# HKDC1 (Hexokinase HKDC1), Homo sapiens

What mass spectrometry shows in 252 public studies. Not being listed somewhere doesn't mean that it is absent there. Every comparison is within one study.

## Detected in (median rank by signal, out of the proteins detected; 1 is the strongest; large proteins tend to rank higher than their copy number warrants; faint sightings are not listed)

- D283 Med cells	rank 110 of 9600 (1 study)
- ovarian clear cell carcinoma cells	rank 120 of 6100 (1 study)
- proximal tubular epithelial cells	rank 160 of 6400 (1 study)
- VL-17A cells	rank 220 of 6100 (1 study)
- renal proximal tubular epithelial cells (Homo sapiens with BK polyomavirus)	rank 260 of 7500 (1 study)
- renal proximal tubular epithelial cells	rank 260 of 7500 (1 study)
- occipital cortex	rank 240 of 3800 (1 study)
- UMRC-2 cells	rank 200 of 2400 (1 study)
- parietal cortex	rank 280 of 3700 (1 study)
- temporal lobe	rank 290 of 3800 (1 study)
- A549-hACE2 cells (Homo sapiens with Severe acute respiratory syndrome coronavirus 2)	rank 400 of 6700 (1 study)
- A549-hACE2 cells	rank 400 of 6700 (1 study)
- C3A cells	rank 300 of 3400 (1 study)
- HCCLM3 cells	rank 420 of 5800 (1 study)
- jejunal enterocytes	rank 440 of 6200 (1 study)
- kidney tubular epithelial cells	rank 550 of 9200 (1 study)
- NUGC-4 cells	rank 280 of 2300 (1 study)
- intestinal epithelial cell monolayers	rank 450 of 5500 (1 study)
- intestinal organoid monolayers (Homo sapiens with microbial community)	rank 490 of 6300 (1 study)
- LS1034 cells	rank 560 of 7900 (1 study)
- enteroids	rank 500 of 6300 (1 study)
- liver spheroids	rank 400 of 3700 (2 studies, 220 to 580)
- Calu-3 cells (Homo sapiens with Severe acute respiratory syndrome coronavirus 2)	rank 610 of 7400 (3 studies, 260 to 2700)
- A549 cells (Homo sapiens with Simian adenovirus Y25 with Severe acute respiratory syndrome coronavirus 2)	rank 570 of 6400 (1 study)
- differentiated neurons	rank 400 of 3200 (1 study)
- MKN45 cells	rank 380 of 2400 (1 study)
- Caco-2 cells	rank 560 of 4900 (6 studies, 230 to 4000)
- SNU-423 cells	rank 680 of 6600 (1 study)
- medulla oblongata	rank 450 of 2900 (1 study)
- frontal cortex	rank 610 of 5300 (2 studies, 240 to 980)
- small intestine epithelium	rank 250 of 890 (1 study)
- HK-2 cells (Homo sapiens with Severe acute respiratory syndrome coronavirus 2)	rank 560 of 4300 (1 study)
- jejunal mucosa	rank 770 of 6400 (1 study)
- low-grade serous ovarian cancer cells	rank 580 of 3400 (1 study)
- pancreas	rank 800 of 6200 (3 studies, 700 to 1600)
- AsPC-1 cells	rank 750 of 5300 (2 studies, 530 to 970)
- SU.86.86 cells	rank 950 of 7900 (1 study)
- ileal surface epithelium	rank 350 of 1100 (1 study)
- terminal ileum	rank 420 of 1500 (1 study)
- A-498 cells	rank 840 of 5300 (2 studies, 520 to 1200)
- retina	rank 740 of 4100 (2 studies, 430 to 1000)
- kidney cortex	rank 790 of 4600 (2 studies, 540 to 1000)
- RCC4 cells	rank 930 of 6300 (1 study)
- kidney tubules	rank 860 of 5000 (1 study)
- induced hepatocytes	rank 940 of 5900 (1 study)
- jejunal enteroids	rank 1000 of 6700 (1 study)
- skin tumor	rank 1000 of 6500 (1 study)
- ileum	rank 760 of 3500 (1 study)
- Caco-2 cells (Homo sapiens with Severe acute respiratory syndrome coronavirus 2)	rank 960 of 5100 (4 studies, 450 to 2300)
- A549 cells (Homo sapiens with Human adenovirus C serotype 5)	rank 1000 of 5600 (1 study)
- kidney tubulointerstitium	rank 1200 of 6800 (1 study)
- hCMEC/D3 cells	rank 820 of 3200 (1 study)
- MO3.13 cells	rank 620 of 1800 (2 studies, 400 to 840)
- trophectoderm-like cells	rank 1400 of 8600 (1 study)
- OV81.2 cells	rank 1300 of 7200 (1 study)
- EGI-1 cells	rank 1100 of 5800 (1 study)
- PEO1 cells	rank 1200 of 6300 (1 study)
- A549 cells (Homo sapiens with Influenza A virus)	rank 1300 of 7100 (4 studies, 330 to 1500)
- A549 cells (Homo sapiens with Severe acute respiratory syndrome coronavirus 2)	rank 1000 of 4500 (3 studies, 510 to 2300)
- A549 cells	rank 1300 of 6400 (25 studies, middle half 790 to 1900)
- ovarian carcinoma	rank 1100 of 4400 (1 study)
- HepAD38 cells	rank 1100 of 4400 (1 study)
- JHOC-5 cells	rank 1400 of 6900 (2 studies, 770 to 1900)
- cortical plate	rank 830 of 2600 (1 study)
- kidney	rank 1000 of 3600 (6 studies, 700 to 1700)
- SKOV3-IP1 cells	rank 1400 of 6300 (1 study)
- thyroid	rank 800 of 2200 (1 study)
- Calu-3 cells	rank 1500 of 7400 (2 studies, 160 to 2800)
- ACHN cells	rank 1000 of 3400 (1 study)
- SK-OV-3 cells	rank 1200 of 4400 (4 studies, 620 to 1900)
- Caki-1 cells	rank 850 of 2300 (2 studies, 610 to 1100)
- Huh1 cells	rank 1400 of 5900 (2 studies, 720 to 2100)
- HepaRG cells	rank 870 of 2200 (3 studies, 390 to 1100)
- pancreatic stroma	rank 840 of 2000 (1 study)
- urinary bladder	rank 1300 of 4600 (1 study)
- RPTEC/TERT1 cells	rank 1100 of 3300 (2 studies, 960 to 1200)
- A549-ACE2 cells	rank 1500 of 6000 (2 studies, 710 to 2300)
- colorectal cancer organoids	rank 1600 of 6200 (3 studies, 1000 to 1800)
- A549-ACE2 cells (Homo sapiens with Severe acute respiratory syndrome coronavirus 2)	rank 1500 of 6000 (2 studies, 690 to 2400)
- tumor	rank 1600 of 6200 (1 study)
- urothelial cells	rank 1800 of 7500 (1 study)
- 3D intestinal model (Homo sapiens with Entamoeba histolytica)	rank 720 of 1200 (1 study)
- podocytes	rank 1100 of 2900 (1 study)
- seminal vesicle	rank 880 of 1800 (1 study)
- HPAF-II cells	rank 1100 of 2700 (3 studies, 860 to 1600)
- metastatic pancreatic ductal adenocarcinoma tumor	rank 1800 of 7000 (1 study)
- retinal pigment epithelium	rank 1800 of 7100 (1 study)
- urothelial cells (Homo sapiens with BK polyomavirus)	rank 1900 of 7500 (1 study)
- A549 cells (Homo sapiens with Influenza B virus)	rank 1600 of 5300 (1 study)
- iPSC-derived neurons	rank 2000 of 8100 (3 studies, 1000 to 4000)
- exocrine pancreas parenchyma	rank 1100 of 2500 (1 study)
- placenta	rank 1100 of 2500 (1 study)
- liver	rank 1600 of 4900 (11 studies, middle half 860 to 2600)
- monocyte-derived mature dendritic cells (Homo sapiens with Human alphaherpesvirus 1)	rank 1500 of 3900 (1 study)
- duodenum	rank 850 of 1300 (2 studies, 790 to 910)
- monocyte-derived mature dendritic cells (Homo sapiens with Human alphaherpesvirus 2)	rank 1500 of 3900 (1 study)
- Caki-2 cells	rank 1300 of 3300 (1 study)
- SW1710 cells	rank 1200 of 2500 (1 study)
- Hep3B2.1-7 cells	rank 2000 of 6600 (1 study)
- OV231 cells	rank 2100 of 7200 (1 study)
- ARPE-19 cells	rank 2200 of 8300 (1 study)
- hepatocyte spheroids	rank 1400 of 3400 (2 studies, 1400 to 1500)
- prostate	rank 1700 of 4700 (2 studies, 740 to 2600)
- IGROV1 cells	rank 1800 of 5200 (1 study)
- tonsil	rank 1200 of 2200 (1 study)
- lung adenocarcinoma cells	rank 2100 of 7100 (2 studies, 1600 to 2700)
- gastric cancer cell lines	rank 2200 of 7500 (1 study)
- pancreatic tumor	rank 2400 of 8200 (2 studies, 2100 to 2700)
- pancreatic islets	rank 2000 of 5800 (2 studies, 1100 to 2900)
- ventricular zone	rank 1300 of 2600 (1 study)
- Capan-2 cells	rank 1600 of 3700 (2 studies)
- mature monocyte-derived dendritic cells	rank 1600 of 3800 (1 study)
- mature monocyte-derived dendritic cells (Homo sapiens with human herpesvirus 1)	rank 1600 of 3800 (1 study)
- mature monocyte-derived dendritic cells (Homo sapiens with human herpesvirus 2)	rank 1700 of 3800 (1 study)
- pancreatic ductal adenocarcinoma xenograft (Homo sapiens with Mus musculus)	rank 1400 of 2800 (1 study)
- HepG2 cells	rank 2300 of 7200 (15 studies, middle half 1900 to 2700)
- KM12 cells	rank 2200 of 6700 (1 study)
- Huh7 cells	rank 2300 of 6800 (4 studies, 960 to 5800)
- adrenal gland	rank 1700 of 3600 (1 study)
- exocrine pancreas	rank 2100 of 5800 (2 studies, 1600 to 2700)
- amniotic fluid cells	rank 1500 of 2700 (1 study)
- monocyte-derived mature dendritic cells	rank 1800 of 3900 (1 study)
- low-grade serous ovarian carcinoma cell lines	rank 2100 of 5500 (1 study)
- prostate cancer cells	rank 2600 of 8400 (2 studies, 1300 to 4000)
- hepatic stellate cells	rank 2300 of 6400 (1 study)
- intestine	rank 1400 of 2400 (2 studies, 1200 to 1700)
- appendix	rank 1300 of 2000 (1 study)
- SW480 and SW620 cells	rank 1800 of 3700 (1 study)
- A549-ACE2 cells (Homo sapiens with Severe acute respiratory syndrome-related coronavirus)	rank 2300 of 5700 (1 study)
- NUGC cells	rank 1500 of 2200 (1 study)
- SK-HEP-1 cells	rank 1900 of 3600 (1 study)
- CFPAC-1 cells	rank 1500 of 2300 (1 study)
- anus	rank 1600 of 2600 (1 study)
- GP2d cells	rank 2700 of 6700 (1 study)
- bile duct	rank 2200 of 4600 (1 study)
- OVCAR-3 cells	rank 3100 of 8700 (2 studies, 710 to 5500)
- iPSC-derived astrocytes	rank 2600 of 6100 (2 studies, 690 to 4500)
- choroid plexus organoids	rank 2700 of 6300 (1 study)
- pancreatic tumor epithelium	rank 1900 of 3200 (1 study)
- HT-29 cells	rank 3000 of 7500 (5 studies, 1300 to 4300)
- NIH:OVCAR-3 cells	rank 2500 of 4900 (1 study)
- liver metastasis	rank 3000 of 7000 (1 study)
- T-REx-293 cells	rank 3400 of 8900 (1 study)
- HT-1080 cells	rank 3300 of 8200 (1 study)
- pancreatic duct-like organoids	rank 2400 of 4200 (1 study)
- SW1463 cells	rank 3400 of 8600 (1 study)
- iPSC-derived retinal pigment epithelium	rank 3200 of 7600 (1 study)
- TT cells	rank 3400 of 8100 (1 study)
- KCNR cells	rank 3600 of 8700 (1 study)
- aortic smooth muscle cells	rank 2800 of 5300 (1 study)
- patient-derived tumoroids	rank 3200 of 6600 (1 study)
- Mast97 cells	rank 3700 of 8700 (1 study)
- MDA-MB-231 cells	rank 3500 of 8000 (4 studies, 2300 to 5600)
- SW620 cells	rank 3400 of 6800 (3 studies, 1800 to 4100)
- MIA PaCa-2 cells	rank 2900 of 5200 (6 studies, 960 to 5800)
- colon	rank 2700 of 4300 (2 studies, 2500 to 2900)
- cardiac organoids	rank 2900 of 5000 (2 studies, 2000 to 3900)
- SK-MEL-28 cells	rank 4400 of 11000 (1 study)
- NCI-H1975 cells	rank 3200 of 5500 (2 studies, 1400 to 5000)
- LM3 cells	rank 3200 of 5300 (1 study)
- cholangiocytes	rank 3900 of 7500 (1 study)
- A2780 cells	rank 3300 of 4900 (1 study)
- ovarian tumor	rank 4100 of 7300 (1 study)
- MAST109 cells	rank 4500 of 8700 (1 study)
- lung	rank 3700 of 5600 (2 studies, 1300 to 6100)
- placenta barrier model	rank 4200 of 7000 (1 study)
- MEL202 R625G-DEG cells	rank 4500 of 7900 (1 study)
- medulloblastoma	rank 4700 of 8200 (1 study)
- medulloblastoma tumor	rank 4800 of 8300 (1 study)
- MFM223 and MDA-MB-231 cells	rank 4600 of 6900 (1 study)
- colon organoids	rank 4800 of 7400 (1 study)
- 293T cells	rank 5200 of 7600 (1 study)
- 293T cells (Homo sapiens with Severe acute respiratory syndrome coronavirus 2)	rank 5200 of 7600 (1 study)

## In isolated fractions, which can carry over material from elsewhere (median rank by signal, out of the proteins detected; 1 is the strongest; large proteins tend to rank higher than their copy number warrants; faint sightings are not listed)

- middle frontal gyrus, membranes	rank 100 of 1700 (1 study)
- A549 cells, early endosomes (Homo sapiens with Influenza A virus)	rank 440 of 7400 (1 study)
- HCT116 cells, mitochondria	rank 320 of 2700 (1 study)
- retina, extracellular vesicles	rank 320 of 1300 (1 study)
- A549 cells, late endosomes (Homo sapiens with Influenza A virus)	rank 900 of 7200 (1 study)
- HEK293T cells, mitochondria	rank 680 of 2700 (1 study)
- angular gyrus, sarkosyl-insoluble fraction	rank 1100 of 4000 (1 study)

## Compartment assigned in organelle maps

- mitochondrion	NCI-H1975 cells, NCI-H727 cells, A549 cells

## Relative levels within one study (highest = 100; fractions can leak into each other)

- kidney cancer cell lines 100, biliary tract cancer cell lines 62, liver cancer cell lines 20, autonomic ganglia cancer cell lines 18, down to bone cancer cell lines 6
- CAL-51 cells 100, MDA-MB-157 cells 30, HCC1143 cells 20, SUM149PT cells 13, down to T47D cells 9
- HT-29 cells 100, induced pluripotent stem cells 8, RKO cells 5
- SU.86.86 cells 100, TT cells 14, COR-L24 cells 1
- PLC/PRF/5 cells 100, HuH-1 cells 56, HLE cells 38, HepG2 cells 34, down to SNU-387 cells 1
- AsPC-1 cells 100, Panc 10.05 cells 9, MIA PaCa-2 cells 6, SW1990 cells 5, down to PANC-1 cells 2
- SK-OV-3 cells 100, IGROV1 cells 48, JHOC-5 cells 42, NIH:OVCAR-3 cells 30, down to KURAMOCHI cells 9

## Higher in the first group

- PRDX6 knockdown vs control siRNA [human A549 lung carcinoma cells]: 1.6x (n=3)
- PRDX6 knockdown vs control siRNA, both with 4 Gy ionizing radiation [human A549 lung carcinoma cells]: 1.5x (n=3)
- doxycycline-induced EWSR1-FLI1 knockdown vs untreated [human A673 Ewing sarcoma cells with doxycycline-inducible EWSR1-FLI1 shRNA]: 1.8x (n=3)
- LPS (24 h) vs untreated [differentiated polarized monolayers of human ARPE-19 cells]: 1.6x (n=3)
- osteogenic induction for 14 days vs growth medium (day 0), mock control cells [human ASC/TERT1 adipose-derived mesenchymal stem cells carrying an empty vector]: 7.8x (n=3)
- doxycycline-induced EWSR1-FLI1 knockdown vs untreated [human CHLA-10 Ewing sarcoma cells with doxycycline-inducible EWSR1-FLI1 shRNA]: 1.7x (n=3)
- colon tumour vs non-tumour mucosa [extracellular vesicles isolated from the interstitium of human colon tissue]: 3.5x (n=10)
- differentiated cells vs stem cells [differentiated epithelial cells of human colon organoids grown in vitro vs stem cells of human colon organoids grown in vitro]: 1.8x (n=3)
- covalent PIN1 inhibitor CL41 vs DMSO [cultured human cells]: 1.9x (n=2)
- covalent PIN1 inhibitor CL71 vs DMSO [cultured human cells]: 1.9x (n=2)
- covalent PIN1 inhibitor CL74 vs DMSO [cultured human cells]: 2.1x (n=2)
- Torin plus ATR inhibitor vs Torin alone [cultured human cells (FamC set)]: 1.5x (n=4)
- 30 days of differentiation vs undifferentiated stem cells [human neocortex-derived neuroepithelial stem cell cultures]: 55x (n=3)
- 60 days of differentiation vs undifferentiated stem cells [human neocortex-derived neuroepithelial stem cell cultures]: 65x (n=3)
- 90 days of differentiation vs undifferentiated stem cells [human neocortex-derived neuroepithelial stem cell cultures]: 64x (n=3)
- 120 days of differentiation vs undifferentiated stem cells [human neocortex-derived neuroepithelial stem cell cultures]: 14x (n=2)
- Barrett's esophagus vs normal esophagus [esophageal biopsies from humans]: 1.9x (n=5)
- doxycycline-induced EWSR1-FLI1 knockdown vs untreated [human EW-7 Ewing sarcoma cells with doxycycline-inducible EWSR1-FLI1 shRNA]: 1.9x (n=3)
- serum-free substitute vs fetal bovine serum at seeding, 1 week culture [3D spheroids of primary human hepatocytes]: 2x (n=4)
- PRMT6 knockout vs wild type [human HepG2 cells]: 1.7x (n=3)
- PRMT6 knockout vs none, both in JMJD5 knockout cells [human HepG2 cells]: 2.1x (n=3)
- oleic and palmitic acid (7 days) vs no fatty acids [3D spheroids of human HepG2/C3A hepatocyte cells grown in rotary bioreactors for 21 days]: 3.7x (n=3)
- PHD2 and GSTP1 double knockout vs control [human HT29 colorectal cancer cells]: 3.1x (n=3)
- 50 µM mitragynine (24 h) vs DMSO vehicle [human HT-29 colorectal adenocarcinoma cells]: 1.5x (n=5)
- 10 µM DUBTAC A1 (48 h) vs DMSO [human Huh7 cells]: 2.4x (n=3)
- day 7 of neuronal differentiation vs undifferentiated iPSCs [human KOLF2.1J iPSCs differentiated into neurons in culture]: 2.3x (n=5)
- day 10 of neuronal differentiation vs undifferentiated iPSCs [human KOLF2.1J iPSCs differentiated into neurons in culture]: 3.4x (n=5)
- day 14 of neuronal differentiation vs undifferentiated iPSCs [human KOLF2.1J iPSCs differentiated into neurons in culture]: 4.3x (n=5)
- day 21 of neuronal differentiation vs undifferentiated iPSCs [human KOLF2.1J iPSCs differentiated into neurons in culture]: 5.1x (n=5)
- day 28 of neuronal differentiation vs undifferentiated iPSCs [human KOLF2.1J iPSCs differentiated into neurons in culture]: 5x (n=5)
- day 13 of differentiation vs day 0 iPSCs [human Ff-I01 iPSCs differentiated into hepatocyte-like cells in 2D culture]: 3.3x (n=3)
- day 17 of differentiation vs day 0 iPSCs [human Ff-I01 iPSCs differentiated into hepatocyte-like cells in 2D culture]: 110x (n=2)
- day 21 of differentiation vs day 0 iPSCs [human Ff-I01 iPSCs differentiated into hepatocyte-like cells in 2D culture]: 120x (n=3)
- apical-out suspension culture vs Matrigel culture, both in differentiation medium for 6 days [human jejunal enteroids derived from adult stem cells]: 1.8x (n=4)
- chronic BRAF-inhibitor resistant vs parental, both DMSO-treated [human K029A melanoma cells]: 15x (n=3)
- hepatocellular carcinoma tumor vs adjacent non-tumor tissue [liver tissue from patients with hepatocellular carcinoma]: 3.8x (n=124)
- lymphocyte-rich hepatocellular carcinoma vs adjacent normal tissue [formalin-fixed paraffin-embedded liver tissue from patients with hepatocellular carcinoma]: 2.3x (n=13)
- hepatocellular carcinoma tumor vs adjacent non-tumorous liver [immune cell-depleted cell pellets (tumor, hepatocyte and stromal cells) from liver tissue of patients with hepatocellular carcinoma]: 1.7x (n=29)
- severe alcohol-related hepatitis vs healthy liver [RIPA-soluble protein fraction of human liver tissue]: 16x (n=11)
- alcohol-related cirrhosis vs healthy liver [RIPA-soluble protein fraction of human liver tissue]: 7.8x (n=11)
- severe alcohol-related hepatitis vs healthy liver [RIPA-insoluble protein fraction of human liver tissue]: 3.3x (n=11)
- severe alcohol-related hepatitis vs alcohol-related cirrhosis [RIPA-insoluble protein fraction of human liver tissue]: 3.6x (n=11)
- NASH vs healthy liver [liver biopsies from adults]: quantified only in NASH (n=4)
- autoimmune hepatitis vs metabolic dysfunction-associated steatotic liver disease [liver tissue of adults]: 1.8x (n=15)
- TGF-beta (24 h) vs unstimulated [human NCI-H1975 lung carcinoma cells]: 3.6x (n=3)
- radioresistant OE33R vs parental radiosensitive OE33P [human OE33 oesophageal adenocarcinoma cells]: quantified only in radioresistant (n=4)
- BCL2 inhibitor (72 h) vs DMSO [human high-grade serous ovarian cancer cells]: 2.3x (n=3)
- vvDD-IL2 vaccinia virus infection vs mock [human PANC-1 pancreatic carcinoma cells]: 1.4x (n=4)
- sotorasib (5 days) vs DMSO [human pancreatic ductal adenocarcinoma cells]: 1.6x (n=3)
- JWJ-01-306 (5 days) vs DMSO [human pancreatic ductal adenocarcinoma cells]: 2x (n=3)
- doxycycline-induced EWSR1-FLI1 knockdown vs untreated [human RD-ES Ewing sarcoma cells with doxycycline-inducible EWSR1-FLI1 shRNA]: 1.9x (n=3)
- day 3 vs day 0 of neuronal induction, 2D culture [human ReNcell neural stem cells differentiated into neurons]: 3.4x (n=2)
- day 8 vs day 0 of neuronal induction, 2D culture [human ReNcell neural stem cells differentiated into neurons]: 7.9x (n=2)
- day 18 vs day 0 of neuronal induction, 2D culture [human ReNcell neural stem cells differentiated into neurons]: 6.7x (n=2)
- day 3 vs day 0 of neuronal induction, 3D culture [human ReNcell neural stem cells differentiated into neurons]: 2.5x (n=2); this study has 2 more such comparisons
- 12 h after enzymatic dissociation vs undissociated monolayer [human induced pluripotent stem cell-derived retinal pigment epithelium monolayers]: 3.7x (n=3)
- FLCN knockout vs FLCN wild-type [human RPTEC/TERT1 renal proximal tubular epithelial cells]: 2x (n=3)
- hypoxia vs normoxia, both at pH 6.4 [human SW1222 colorectal cancer cells]: 1.8x (n=3)
- SW620 vs SW480 cells [human SW620 colorectal adenocarcinoma cells vs human SW480 colorectal adenocarcinoma cells]: 1.7x (n=3)

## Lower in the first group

- MDM2 knockout vs non-targeting control, both infected with SARS-CoV-2 [human A549 lung adenocarcinoma cells expressing ACE2 and H2B-mRFP, infected with SARS-CoV-2]: 1.6x (n=4)
- 3D culture vs 2D culture [human C3A hepatocellular carcinoma cells]: 2.8x (n=3)
- Torin vs DMSO [cultured human cells (FamC set)]: 1.3x (n=4)
- neoplastic parenchyma vs histologically healthy acinar parenchyma [microdissected parenchymal regions of pancreas from pancreatic ductal adenocarcinoma patients]: 7.8x (n=9)
- invasive carcinoma vs FOXJ1-negative epithelium [laser-microdissected epithelial cells from human fallopian tube lesions and high-grade serous carcinoma]: 3.3x (n=6)
- day 7 of differentiation vs day 0 iPSCs [human Ff-I01 iPSCs differentiated into hepatocyte-like cells in 2D culture]: 1.3x (n=3)
- squamous cell carcinoma vs adenocarcinoma [early-stage non-small cell lung cancer tumours]: 2.4x (n=32)
- large cell carcinoma vs adenocarcinoma [early-stage non-small cell lung cancer tumours]: 1.9x (n=22)
- large cell neuroendocrine carcinoma vs adenocarcinoma [early-stage non-small cell lung cancer tumours]: 2.2x (n=10)
- WEHI-092 (6 h) vs DMSO [human MDA-MB-231 breast cancer cells]: 1.9x (n=5)
- doxycycline-induced EWSR1-FLI1 knockdown vs untreated [human RH-1 Ewing sarcoma cells with doxycycline-inducible EWSR1-FLI1 shRNA]: 2.4x (n=3)

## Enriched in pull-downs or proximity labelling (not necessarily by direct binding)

- POU5F1B-HA pull-down vs GFP control [anti-HA pull-downs from human HT29 colorectal cancer cells with doxycycline-induced transgene]: 3.3x (n=3)
- NDP52 IP vs control IP, both irradiated [human Group 3 medulloblastoma cells]: 3.3x (n=3)

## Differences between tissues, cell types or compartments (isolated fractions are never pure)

- late vs early endosomes, infected without amphotericin B [Homo sapiens A549 cells]: 2x lower (n=3)
- density fraction 7 (mitochondria-enriched EVs) vs fraction 4 (endo-lysosomal-enriched EVs) [extracellular vesicles isolated by density gradient from postmortem brain tissue of individuals with Alzheimer's disease]: 20x higher (n=8)
- FOXJ1-positive vs FOXJ1-negative epithelium [laser-microdissected epithelial cells from human fallopian tube lesions and high-grade serous carcinoma]: 2.1x higher (n=25)
- HepG2 cells vs PH5CH hepatocytes [Homo sapiens]: 26x higher (n=3)
- HLE cells vs PH5CH hepatocytes [Homo sapiens]: 25x higher (n=3)
- HT-29 cells vs iPSCs [Homo sapiens]: 9.9x higher (n=3)
- KURAMOCHI vs NIHOVCAR3 cells [Homo sapiens]: 2.5x lower (n=6)
- islets vs exocrine tissue, non-pregnant [Homo sapiens]: 2.2x lower (n=6)

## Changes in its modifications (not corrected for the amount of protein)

- T183 and/or T190 phosphorylation (Q2TB90): brigatinib (2.5 µM, 24 h) vs untreated [human OVCAR-8 ovarian cancer cells]: 2.1x lower (n=3)